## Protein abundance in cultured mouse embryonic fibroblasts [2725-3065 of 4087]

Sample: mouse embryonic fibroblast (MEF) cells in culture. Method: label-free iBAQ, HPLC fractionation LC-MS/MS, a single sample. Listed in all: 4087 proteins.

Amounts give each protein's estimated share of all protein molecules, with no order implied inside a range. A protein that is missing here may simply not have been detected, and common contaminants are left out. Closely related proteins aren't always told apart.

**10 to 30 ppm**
Aars2, Alanine--tRNA ligase, mitochondrial
Abcb10, ATP-binding cassette sub-family B member 10, mitochondrial
Acot8, Acyl-coenzyme A thioesterase 8
Acox3, Peroxisomal acyl-coenzyme A oxidase 3
Acp5, Tartrate-resistant acid phosphatase type 5
Acsf3, Malonate--CoA ligase ACSF3, mitochondrial
Adck1, AarF domain-containing protein kinase 1
Adnp, Activity-dependent neuroprotector homeobox protein
Akap8, A-kinase anchor protein 8
Alg11, GDP-Man:Man(3)GlcNAc(2)-PP-Dol alpha-1,2-mannosyltransferase
Amacr, Alpha-methylacyl-CoA racemase
Ampd3, AMP deaminase 3
Anxa8, Annexin A8
Arf2, ADP-ribosylation factor 2
Arfgap2, ADP-ribosylation factor GTPase-activating protein 2
Armcx3, Armadillo repeat-containing X-linked protein 3
Asns, Asparagine synthetase [glutamine-hydrolyzing]
Atp2b4, Plasma membrane calcium-transporting ATPase 4
Axl, Tyrosine-protein kinase receptor UFO
B4galt7, Beta-1,4-galactosyltransferase 7
Brcc3, Lys-63-specific deubiquitinase BRCC36
Chmp7, Charged multivesicular body protein 7
Ciao2b, Cytosolic iron-sulfur assembly component 2B
Ckap2, Cytoskeleton-associated protein 2
Clcn7, H(+)/Cl(-) exchange transporter 7
Clybl, Citramalyl-CoA lyase, mitochondrial
Cnot2, CCR4-NOT transcription complex subunit 2
Cops7a, COP9 signalosome complex subunit 7a
Cryz, Quinone oxidoreductase
Csk, Tyrosine-protein kinase CSK
Ddx27, Probable ATP-dependent RNA helicase DDX27
Ddx46, Probable ATP-dependent RNA helicase DDX46
Dhrs13, Dehydrogenase/reductase SDR family member 13
Dnm3, Dynamin-3
Dock7, Dedicator of cytokinesis protein 7
Dolpp1, Dolichyldiphosphatase 1
Edc3, Enhancer of mRNA-decapping protein 3
Emilin1, EMILIN-1
Epn1, Epsin-1
Eri3, ERI1 exoribonuclease 3
Fhad1, Forkhead-associated domain-containing protein 1
Filip1l, Filamin A-interacting protein 1-like
Foxp1, Forkhead box protein P1
Frg1, Protein FRG1
G6pc3, Glucose-6-phosphatase 3
Gabarapl2, Gamma-aminobutyric acid receptor-associated protein-like 2
Gcc2, GRIP and coiled-coil domain-containing protein 2
Gnai1, Guanine nucleotide-binding protein G(i) subunit alpha-1
Gopc, Golgi-associated PDZ and coiled-coil motif-containing protein
Gsk3a, Glycogen synthase kinase-3 alpha
Gstm1, Glutathione S-transferase Mu 1
Gtf2e1, General transcription factor IIE subunit 1
Gtf2f1, General transcription factor IIF subunit 1
Gtpbp1, GTP-binding protein 1
Gusb, Beta-glucuronidase
Hmgn5, High mobility group nucleosome-binding domain-containing protein 5
Hook3, Protein Hook homolog 3
Hspa1a, Heat shock 70 kDa protein 1A
Kif5c, Kinesin heavy chain isoform 5C
Klc2, Kinesin light chain 2
Larp4b, La-related protein 4B
Ldhb, L-lactate dehydrogenase B chain
Lias, Lipoyl synthase, mitochondrial
Lipt2, Octanoyl-[acyl-carrier-protein]:protein N-octanoyltransferase LIPT2, mitochondrial
Lix1l, LIX1-like protein
Loxl2, Lysyl oxidase homolog 2
Lrrc40, Leucine-rich repeat-containing protein 40
Lsm1, U6 snRNA-associated Sm-like protein LSm1
Macf1, Microtubule-actin cross-linking factor 1, isoforms 1/2/3/4
Map6, Microtubule-associated protein 6
Mcm3, DNA replication licensing factor MCM3
Mcm4, DNA replication licensing factor MCM4
Mfn2, Mitofusin-2
Mgat2, Alpha-1,6-mannosyl-glycoprotein 2-beta-N-acetylglucosaminyltransferase
Morf4l1, Mortality factor 4-like protein 1
Mpv17, Mitochondrial inner membrane protein Mpv17
Mrpl18, Large ribosomal subunit protein uL18m
Mrpl30, Large ribosomal subunit protein uL30m
Msi2, RNA-binding protein Musashi homolog 2
Mtif2, Translation initiation factor IF-2, mitochondrial
Mtres1, Mitochondrial transcription rescue factor 1
Mul1, Mitochondrial ubiquitin ligase activator of NFKB 1
Nadk2, NAD kinase 2, mitochondrial
Ncaph, Condensin complex subunit 2
Ngdn, Neuroguidin
Nid2, Nidogen-2
Nle1, Notchless protein homolog 1
Nmd3, 60S ribosomal export protein NMD3
Nop53, Ribosome biogenesis protein NOP53
Nrbp1, Nuclear receptor-binding protein
Nt5e, 5'-nucleotidase
Nudc, Nuclear migration protein nudC
Nudt16l1, Tudor-interacting repair regulator protein
Nup214, Nuclear pore complex protein Nup214
Pacs1, Phosphofurin acidic cluster sorting protein 1
Pdp1, [Pyruvate dehydrogenase [acetyl-transferring]]-phosphatase 1, mitochondrial
Pdxk, Pyridoxal kinase
Pex11b, Peroxisomal membrane protein 11B
Pip5k1a, Phosphatidylinositol 4-phosphate 5-kinase type-1 alpha
Pnkp, Bifunctional polynucleotide phosphatase/kinase
Polr2c, DNA-directed RNA polymerase II subunit RPB3
Ppm1g, Protein phosphatase 1G
Prepl, Prolyl endopeptidase-like
Prnp, Major prion protein
Prp4k, Serine/threonine-protein kinase PRP4 homolog
Prpf3, U4/U6 small nuclear ribonucleoprotein Prp3
Prpf38a, Pre-mRNA-splicing factor 38A
Psen1, Presenilin-1
Psmg1, Proteasome assembly chaperone 1
Ptbp2, Polypyrimidine tract-binding protein 2
Ptpn2, Tyrosine-protein phosphatase non-receptor type 2
Ptpn23, Tyrosine-protein phosphatase non-receptor type 23
Pum2, Pumilio homolog 2
Q8C3W1, Uncharacterized protein C1orf198 homolog
Q8CDN1, Uncharacterized protein C3orf20 homolog
Rab24, Ras-related protein Rab-24
Rab4a, Ras-related protein Rab-4A
Rab4b, Ras-related protein Rab-4B
Rbm10, RNA-binding protein 10
Rbm15, RNA-binding protein 15
Rbm26, RNA-binding protein 26
Rbm34, RNA-binding protein 34
Rbm42, RNA-binding protein 42
Rfc2, Replication factor C subunit 2
Rhod, Rho-related GTP-binding protein RhoD
Rhot2, Mitochondrial Rho GTPase 2
Rigi, Antiviral innate immune response receptor RIG-I
Rnaset2b, Ribonuclease T2-B
Rnf114, E3 ubiquitin-protein ligase RNF114
Rnmt, mRNA cap guanine-N(7) methyltransferase
Rps19bp1, Active regulator of SIRT1
Sars2, Serine--tRNA ligase, mitochondrial
Scamp2, Secretory carrier-associated membrane protein 2
Scrib, Protein scribble homolog
Sec61a2, Protein transport protein Sec61 subunit alpha isoform 2
Sidt2, SID1 transmembrane family member 2
Slc12a9, Solute carrier family 12 member 9
Slc39a6, Zinc transporter ZIP6
Smad2, Mothers against decapentaplegic homolog 2
Snx1, Sorting nexin-1
Sqle, Squalene monooxygenase
Srek1, Splicing regulatory glutamine/lysine-rich protein 1
Srrt, Serrate RNA effector molecule homolog
Sts, Steryl-sulfatase
Supv3l1, ATP-dependent RNA helicase SUPV3L1, mitochondrial
Surf6, Surfeit locus protein 6
Syvn1, E3 ubiquitin-protein ligase synoviolin
Taf6, Transcription initiation factor TFIID subunit 6
Tars2, Threonine--tRNA ligase, mitochondrial
Tgfb2, Transforming growth factor beta-2 proprotein
Thoc3, THO complex subunit 3
Tm7sf3, Transmembrane 7 superfamily member 3
Tmem160, Transmembrane protein 160
Tmem259, Membralin
Tnpo3, Transportin-3
Trabd, TraB domain-containing protein
Txndc9, Thioredoxin domain-containing protein 9
Uba5, Ubiquitin-like modifier-activating enzyme 5
Ube2j2, Ubiquitin-conjugating enzyme E2 J2
Ube2z, Ubiquitin-conjugating enzyme E2 Z
Unc5b, Netrin receptor UNC5B
Utp14a, U3 small nucleolar RNA-associated protein 14 homolog A
Uxs1, UDP-glucuronic acid decarboxylase 1
Vps16, Vacuolar protein sorting-associated protein 16 homolog
Vps4b, Vacuolar protein sorting-associated protein 4B
Vta1, Vacuolar protein sorting-associated protein VTA1 homolog
Washc1, WASH complex subunit 1
Washc3, WASH complex subunit 3
Washc4, WASH complex subunit 4
Wdr26, WD repeat-containing protein 26
Yipf4, Protein YIPF4
Znf106, Zinc finger protein 106
Znf512, Zinc finger protein 512

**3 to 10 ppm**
Abat, 4-aminobutyrate aminotransferase, mitochondrial
Abhd10, Palmitoyl-protein thioesterase ABHD10, mitochondrial
Acbd5, Acyl-CoA-binding domain-containing protein 5
Adss2, Adenylosuccinate synthetase isozyme 2
Akt1, RAC-alpha serine/threonine-protein kinase
Ampd2, AMP deaminase 2
Aplp2, Amyloid beta precursor like protein 2
Appl1, DCC-interacting protein 13-alpha
Arap1, Arf-GAP with Rho-GAP domain, ANK repeat and PH domain-containing protein 1
Arhgef2, Rho guanine nucleotide exchange factor 2
Arhgef40, Rho guanine nucleotide exchange factor 40
Arhgef7, Rho guanine nucleotide exchange factor 7
Arih1, E3 ubiquitin-protein ligase ARIH1
Arpc1a, Actin-related protein 2/3 complex subunit 1A
Ascc2, Activating signal cointegrator 1 complex subunit 2
Aspn, Asporin
Atpaf1, ATP synthase mitochondrial F1 complex assembly factor 1
Bacc1, BPTF-associated chromatin complex component 1
Bcat1, Branched-chain-amino-acid aminotransferase, cytosolic
Bltp2, Bridge-like lipid transfer protein family member 2
Brd3, Bromodomain-containing protein 3
Ccdc25, Coiled-coil domain-containing protein 25
Ccdc93, Coiled-coil domain-containing protein 93
Ccz1, Vacuolar fusion protein CCZ1 homolog
Cdc16, Cell division cycle protein 16 homolog
Cdc23, Cell division cycle protein 23 homolog
Cdk2, Cyclin-dependent kinase 2
Cdk5, Cyclin-dependent kinase 5
Cers5, Ceramide synthase 5
Cfdp1, Craniofacial development protein 1
Chmp1a, Charged multivesicular body protein 1a
Ciapin1, Anamorsin
Clcc1, Chloride channel CLIC-like protein 1
Cnot8, CCR4-NOT transcription complex subunit 8
Cox18, Cytochrome c oxidase assembly protein COX18, mitochondrial
Cpd, Carboxypeptidase D
Cpne2, Copine-2
Cpq, Carboxypeptidase Q
Cpt1c, Palmitoyl thioesterase CPT1C
Creg1, Protein CREG1
Crot, Peroxisomal carnitine O-octanoyltransferase
Cryzl2, Quinone oxidoreductase-like protein 2
Ctbp1, C-terminal-binding protein 1
Cul4b, Cullin-4B
Ddx54, ATP-dependent RNA helicase DDX54
Dhx36, ATP-dependent DNA/RNA helicase DHX36
Dimt1, Dimethyladenosine transferase
Dipk2a, Divergent protein kinase domain 2A
Dr1, Protein Dr1
Elmo2, Engulfment and cell motility protein 2
Elp1, Elongator complex protein 1
Endog, Endonuclease G, mitochondrial
Eps15, Epidermal growth factor receptor substrate 15
Exoc1, Exocyst complex component 1
Exoc5, Exocyst complex component 5
Fmnl3, Formin-like protein 3
Frmd8, FERM domain-containing protein 8
FRRS1, Ferric-chelate reductase 1
Galnt17, Polypeptide N-acetylgalactosaminyltransferase 17
Gas2, Growth arrest-specific protein 2
Gatad2a, Transcriptional repressor p66 alpha
Gemin2, Gem-associated protein 2
Get4, Golgi to ER traffic protein 4 homolog
Glod4, Glyoxalase domain-containing protein 4
Gorab, RAB6-interacting golgin
Gpc4, Glypican-4
Gpc6, Glypican-6
Gys1, Glycogen [starch] synthase, muscle
Hbs1l, HBS1-like protein
Ilkap, Integrin-linked kinase-associated serine/threonine phosphatase 2C
Iqgap2, Ras GTPase-activating-like protein IQGAP2
Itch, E3 ubiquitin-protein ligase Itchy
Iws1, Protein IWS1 homolog
Khdrbs3, KH domain-containing, RNA-binding, signal transduction-associated protein 3
Kirrel1, Kin of IRRE-like protein 1
Klhdc4, Kelch domain-containing protein 4
Lrrc8a, Volume-regulated anion channel subunit LRRC8A
Lyplal1, Lysophospholipase-like protein 1
Mad1l1, Mitotic spindle assembly checkpoint protein MAD1
Maip1, m-AAA protease-interacting protein 1, mitochondrial
Man2b2, Epididymis-specific alpha-mannosidase
Map2k2, Dual specificity mitogen-activated protein kinase kinase 2
Mapk14, Mitogen-activated protein kinase 14
Mapre3, Microtubule-associated protein RP/EB family member 3
Mest, Mesoderm-specific transcript protein
Mical1, [F-actin]-monooxygenase MICAL1
Mipep, Mitochondrial intermediate peptidase
Mlycd, Malonyl-CoA decarboxylase, mitochondrial
Mrpl43, Large ribosomal subunit protein mL43
Mrps10, Small ribosomal subunit protein uS10m
Myh7b, Myosin-7B
Myo5a, Unconventional myosin-Va
Myo6, Unconventional myosin-VI
Necap2, Adaptin ear-binding coat-associated protein 2
Nemf, Ribosome quality control complex subunit NEMF
Nisch, Nischarin
Npepl1, Probable aminopeptidase NPEPL1
Nudt9, ADP-ribose pyrophosphatase, mitochondrial
Osbpl1a, Oxysterol-binding protein-related protein 1
Osbpl9, Oxysterol-binding protein-related protein 9
Parl, Presenilin-associated rhomboid-like protein, mitochondrial
Pelo, Protein pelota homolog
Pepd, Xaa-Pro dipeptidase
Pex19, Peroxisomal biogenesis factor 19
Phyh, Phytanoyl-CoA dioxygenase, peroxisomal
Plekha7, Pleckstrin homology domain-containing family A member 7
Polr2g, DNA-directed RNA polymerase II subunit RPB7
Ppih, Peptidyl-prolyl cis-trans isomerase H
Ppp1r12c, Protein phosphatase 1 regulatory subunit 12C
Ppp2r1b, Serine/threonine-protein phosphatase 2A 65 kDa regulatory subunit A beta isoform
Ppp3cb, Serine/threonine-protein phosphatase 2B catalytic subunit beta isoform
Prkag1, 5'-AMP-activated protein kinase subunit gamma-1
Prkcd, Protein kinase C delta type
Prkci, Protein kinase C iota type
Prrc2a, Protein PRRC2A
Ptdss1, Phosphatidylserine synthase 1
Ptgfrn, Prostaglandin F2 receptor negative regulator
Rab22a, Ras-related protein Rab-22A
Rab30, Ras-related protein Rab-30
Raet1a, Retinoic acid early-inducible protein 1-alpha
Rbm12, RNA-binding protein 12
Rpf2, Ribosome production factor 2 homolog
Rpp30, Ribonuclease P protein subunit p30
Rrm2, Ribonucleoside-diphosphate reductase subunit M2
Rrp7a, Ribosomal RNA-processing protein 7 homolog A
Scarf2, Scavenger receptor class F member 2
Scd2, Stearoyl-CoA desaturase 2
Sclt1, Sodium channel and clathrin linker 1
Sin3a, Paired amphipathic helix protein Sin3a
Slc19a2, Thiamine transporter 1
Slc33a1, Acetyl-coenzyme A transporter 1
Slc44a1, Choline transporter-like protein 1
Slmap, Sarcolemmal membrane-associated protein
Smtn, Smoothelin
Snrpf, Small nuclear ribonucleoprotein F
Spag7, Sperm-associated antigen 7
Specc1l, Cytospin-A
Spg21, Maspardin
Spin1, Spindlin-1
Stam, Signal transducing adapter molecule 1
Stim2, Stromal interaction molecule 2
Taldo1, Transaldolase
Taok1, Serine/threonine-protein kinase TAO1
Tbc1d10b, TBC1 domain family member 10B
Tcf25, Ribosome quality control complex subunit TCF25
Tfpi, Tissue factor pathway inhibitor
Thoc5, THO complex subunit 5 homolog
Thop1, Thimet oligopeptidase
Timmdc1, Complex I assembly factor TIMMDC1, mitochondrial
Tmem9b, Transmembrane protein 9B
Top3b, DNA topoisomerase 3-beta-1
Tor2a, Torsin-2A
Trim47, E3 ubiquitin-protein ligase TRIM47
Tsr1, Pre-rRNA-processing protein TSR1 homolog
Twf2, Twinfilin-2
Uba3, NEDD8-activating enzyme E1 catalytic subunit
Uqcc1, Ubiquinol-cytochrome c reductase complex assembly factor 1
Uqcc3, Ubiquinol-cytochrome-c reductase complex assembly factor 3
Vps35l, VPS35 endosomal protein-sorting factor-like
Vwa8, von Willebrand factor A domain-containing protein 8
Wdr37, WD repeat-containing protein 37
Wdr46, WD repeat-containing protein 46
Wdr48, WD repeat-containing protein 48
Xrcc1, DNA repair protein XRCC1
Zc3h18, Zinc finger CCCH domain-containing protein 18
Zcchc8, Zinc finger CCHC domain-containing protein 8
Zmat3, Zinc finger matrin-type protein 3
Znrd2, Protein ZNRD2